**Protein content of human blood monocytes polarized overnight with juvenile arthritis serum or synovial fluid (rows 1–424 of 2971)**

Monocytes were isolated from the blood of healthy donors by negative selection and cultured overnight in medium containing 20% pooled serum or 20% pooled synovial fluid from children with juvenile idiopathic arthritis. Synovial fluid from inflamed joints carries cytokines such as IL-6, which activate JAK/STAT signalling in monocytes. Whole-cell lysates from both culture conditions were analysed together by label-free proteomics.

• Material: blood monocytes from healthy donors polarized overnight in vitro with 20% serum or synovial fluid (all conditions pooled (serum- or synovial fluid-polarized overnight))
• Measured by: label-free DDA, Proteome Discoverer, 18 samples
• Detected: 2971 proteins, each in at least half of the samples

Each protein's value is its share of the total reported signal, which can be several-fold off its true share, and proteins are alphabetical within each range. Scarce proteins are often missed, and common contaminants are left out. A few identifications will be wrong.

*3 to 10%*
• S100A8
• S100A9
• VIM

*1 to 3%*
• AHNAK
• FLNA
• GAPDH
• H4C1
• LCP1
• MYH9
• TLN1

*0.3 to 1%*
• ALDOA
• ANXA1
• ANXA2
• ANXA5
• ANXA6
• ARHGDIB
• CALR
• CFL1
• CLIC1
• CLTC
• CORO1A
• COTL1
• EEF1A1
• EEF2
• ENO1
• GSN
• H1-5
• HNRNPA2B1
• HSP90B1
• HSPA5
• HSPA8
• IQGAP1
• LGALS1
• LYZ
• MNDA
• MPO
• MSN
• MYL6
• NNT
• P4HB
• P62158 Calmodulin
• PDIA3
• PFN1
• PGK1
• S100A11
• S100A4
• S100A6
• SAMHD1
• SERPINB2
• SH3BGRL3
• TAGLN2
• TALDO1
• TKT
• TPI1
• VCL
• YWHAZ

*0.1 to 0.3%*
• ACADM
• ACLY
• ACTN4
• ACTR2
• ACTR3
• ANPEP
• ARHGDIA
• ARPC1B
• ARPC2
• ARPC5
• ATP5F1A
• ATP5F1B
• C1R
• C3
• CANX
• CAPG
• CAPZB
• CAT
• CD44
• CES1
• CLU
• CTSB
• DPYSL2
• DYNC1H1
• EFHD2
• EIF5A
• F13A1
• FERMT3
• GDI2
• GPI
• GSTO1
• GSTP1
• HCLS1
• HMGB1
• HMGB2
• HNRNPA1
• HNRNPC
• HNRNPM
• HNRNPU
• HSP90AA1
• HSP90AB1
• HSPA1A
• HSPA9
• HSPD1
• IL1B
• ITGA2B
• ITGB2
• ITGB3
• LASP1
• LDHA
• LDHB
• LMNB1
• LSP1
• LTA4H
• MACROH2A1
• MARCKS
• MDH1
• MDH2
• NAMPT
• NCL
• NPM1
• PARK7
• PCBP1
• PDIA4
• PDIA6
• PGAM1
• PGD
• PNP
• PPBP
• PPIA
• PPIB
• PRDX1
• PRDX6
• PREP
• PSAP
• PSME1
• PTMA
• PTPN6
• PTPRC
• RNH1
• RPLP2
• SERPINB1
• SFPQ
• SOD2
• SRSF2
• STIP1
• TMSB4X
• TPM3
• TSNAX
• TUBB
• TYMP
• UBA1
• VASP
• VCP
• VPS35
• WAS
• WDR1
• YWHAB
• YWHAE
• ZYX

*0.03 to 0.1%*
• ACADVL
• ACO2
• ACSL1
• AHCY
• AIF1
• AK2
• ALDH2
• ANP32A
• ANP32B
• APEX1
• APOBR
• APOE
• ARF1
• ARHGAP1
• ARPC3
• ARPC4
• ATP1A1
• ATP5PD
• ATP5PO
• ATP6V1A
• ATP6V1B2
• ATP6V1E1
• ATP6V1F
• B2M
• BASP1
• BCAP31
• BID
• BIN2
• BLVRB
• C4BPA
• CA2
• CAND1
• CAPN1
• CAPN2
• CAPNS1
• CAPZA1
• CASP1
• CAVIN2
• CCT2
• CCT3
• CCT4
• CCT5
• CCT6A
• CCT7
• CCT8
• CD14
• CDC37
• CDC42
• CKAP4
• CLTA
• CNDP2
• CNN2
• COPB1
• CORO1C
• COX4I1
• COX5A
• COX5B
• CS
• CTSD
• CTSG
• CTSZ
• CYBB
• CYRIB
• DBI
• DCTN2
• DDX17
• DECR1
• DHX9
• DIAPH1
• DNM1L
• DOCK2
• EEF1B2
• EEF1G
• EHD1
• EIF3A
• EIF4A1
• ELANE
• ERP29
• EZR
• FABP5
• FBP1
• FKBP5
• FLII
• FLNB
• FMNL1
• FNBP1
• G6PD
• GANAB
• GART
• GET3
• GLUD1
• GMFG
• GNAI2
• GPX1
• GRB2
• H2AZ2
• H2BC18
• HADHA
• HADHB
• HDGF
• HEBP2
• HK1
• HK3
• HLA-DRA
• HNRNPL
• HNRNPR
• HNRNPUL2
• HP1BP3
• HSPA4
• HSPE1
• HYOU1
• IDH1
• IDH2
• IFI30
• ILF3
• ILK
• IMMT
• IQGAP2
• ITGAM
• ITGB1
• KCTD12
• KHSRP
• KPNB1
• KYNU
• LAP3
• LGALS3
• LMNB2
• LRRFIP1
• MAPRE1
• MATR3
• MTHFD1
• MTPN
• MVP
• MYO1F
• MYOF
• NAGK
• NCF2
• NHERF1
• NME2
• NONO
• NPC2
• NPEPPS
• NUMA1
• OSTF1
• P0DOX5 Immunoglobulin gamma-1 heavy chain
• PA2G4
• PABPC1
• PAK2
• PARVB
• PCMT1
• PDCD6IP
• PDLIM1
• PEBP1
• PF4
• PGM1
• PHB1
• PKM
• PLEK
• PLIN3
• PPP2R1A
• PRAM1
• PRDX3
• PRDX5
• PRKAR1A
• PRKCSH
• PRKDC
• PSMA1
• PSMA3
• PSMA4
• PSMA5
• PSMA6
• PSMA7
• PSMB1
• PSMB2
• PSMD2
• PSME2
• PTBP1
• PYGL
• RAB7A
• RAC2
• RACK1
• RAD23B
• RALY
• RAN
• RBMX
• RHOA
• RNPEP
• RPL12
• RPL3
• RPL4
• RPL5
• RPL6
• RPL7
• RPL7A
• RPLP0
• RPLP1
• RPN1
• RPN2
• RPS12
• RPS14
• RPS17
• RPS18
• RPS19
• RPS2
• RPS20
• RPS21
• RPS25
• RPS27A
• RPS28
• RPS3
• RPS3A
• RPS4X
• RPS5
• RPS6
• RPS7
• RPS8
• RPS9
• RPSA
• RRBP1
• RTN4
• S100A10
• SERBP1
• SERPINB8
• SERPINB9
• SF3B1
• SH3BGRL
• SH3KBP1
• SLC25A24
• SLC25A3
• SNCA
• SND1
• SOD1
• SQOR
• SRSF1
• SRSF3
• SRSF7
• SSB
• ST13
• STAT1
• STK10
• STMN1
• STOM
• STXBP2
• SUB1
• SUMO2
• SYNCRIP
• TBCA
• TBCB
• TCP1
• TMOD3
• TPD52L2
• TPM4
• TPT1
• TUBA4A
• TUBB1
• TUFM
• TXN
• UBE2L3
• UBE2N
• UGP2
• WARS1
• XRCC5
• XRCC6
• YARS1
• YBX1
• YWHAG
• YWHAH
• YWHAQ

The calprotectin subunits S100A8 and S100A9 head the list, followed by vimentin and actin-binding proteins such as filamin A, talin-1, plastin-2 and moesin, consistent with myeloid cells. Myeloid markers such as lysozyme, myeloperoxidase and MNDA are also prominent. Values are each protein's share of total measured intensity, not absolute amounts. The samples are repeat measurements from monocytes of only three donors.